Peptides in dense core granule fractions from NOD mouse pancreatic islets

Islets from non-obese diabetic (NOD) mice, which develop autoimmune type 1 diabetes spontaneously, were fractionated by centrifugation and the fraction enriched in dense core secretory granules was analysed by peptidomics. These granules store insulin and other peptide hormones until they are released. Spectra were also searched against hybrid insulin peptides, which are fusions of proinsulin fragments with other granule peptides and are targets of autoreactive T cells.

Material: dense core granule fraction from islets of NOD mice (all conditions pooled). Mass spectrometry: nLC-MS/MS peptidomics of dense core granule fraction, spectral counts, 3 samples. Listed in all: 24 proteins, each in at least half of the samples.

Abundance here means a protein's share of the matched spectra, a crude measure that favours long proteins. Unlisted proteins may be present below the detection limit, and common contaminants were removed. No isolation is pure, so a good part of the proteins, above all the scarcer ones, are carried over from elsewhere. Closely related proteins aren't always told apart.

1. Ins2 Insulin-2 [P01326]	290000 ppm, known location: secreted
2. Ins1 Insulin-1 [P01325]	230000 ppm, known location: secreted
3. Gcg Pro-glucagon [P55095]	130000 ppm, known location: secreted
4. Chga Chromogranin-A [P26339]	79000 ppm, known location: cytoplasmic vesicle and secretory vesicle
5. Chgb Secretogranin-1 [P16014]	35000 ppm, known location: secreted
6. Scg2 Secretogranin-2 [Q03517]	30000 ppm, known location: secreted
7. Sst Somatostatin [P60041]	24000 ppm, known location: secreted
8. Iapp Islet amyloid polypeptide [P12968]	20000 ppm, known location: secreted
9. Pcsk2 Neuroendocrine convertase 2 [P21661]	19000 ppm, known location: cytoplasmic vesicle and secretory vesicle
10. Scg3 Secretogranin-3 [P47867]	16000 ppm, known location: cytoplasmic vesicle and secretory vesicle
11. A01MHIP2067 HYBRID: mouse ins2C LGGGPGAGDLQTLALEVAQQ-TPVRSGTNPQMDKRKCNTAT mouse IAPP (NOD)	15000 ppm
12. A01MHIP2070 HYBRID: mouse ins2C LGGGPGAGDLQTLALEVAQQ-NAARDPNRESLDFLLV mouse IAPP (NOD)	15000 ppm
13. Pyy Peptide YY [Q9EPS2]	8800 ppm, known location: secreted
14. Pcsk1 Neuroendocrine convertase 1 [P63239]	8000 ppm, known location: cytoplasmic vesicle and secretory vesicle
15. Pcsk1n ProSAAS [Q9QXV0]	7700 ppm, known location: secreted and Golgi
16. Scg5 Neuroendocrine protein 7B2 [P12961]	7000 ppm, known location: secreted
17. Ppy Pancreatic polypeptide prohormone [P10601]	5300 ppm, known location: secreted
18. Cst3 Cystatin-C [P21460]	4600 ppm, known location: secreted
19. Ucn3 Urocortin-3 [Q924A4]	4500 ppm, known location: secreted
20. A01MHIP2699 HYBRID: mouse ins2C EDPQVAQLELGGGPGAGDLQ-APVDNRDHNEEMVTRCIIEV mouse scg1	3500 ppm
21. Sorl1 Sortilin-related receptor [O88307]	3100 ppm, known location: Golgi and endosome membrane
22. A01MHIP1053 HYBRID: mouse ins1C EVEDPQVEQLELGGS-QYDGVAELDQLLHYRKKADE mouse scg1	2700 ppm
23. A01MHIP518 HYBRID: mouse ins1C EVEDPQVEQLELGG-KCNTATCATQRLANFLVRSS mouse IAPP (NOD)	2300 ppm
24. Gnptg N-acetylglucosamine-1-phosphotransferase subunit gamma [Q6S5C2]	2000 ppm, known location: secreted and Golgi

Insulin 1 and 2 head the list. They are followed by proglucagon, chromogranins, secretogranins, somatostatin, islet amyloid polypeptide and the convertase PC2, which is the expected cargo of endocrine secretory granules. Hybrid peptides joining insulin C-peptide segments to IAPP or chromogranin A fragments were also detected.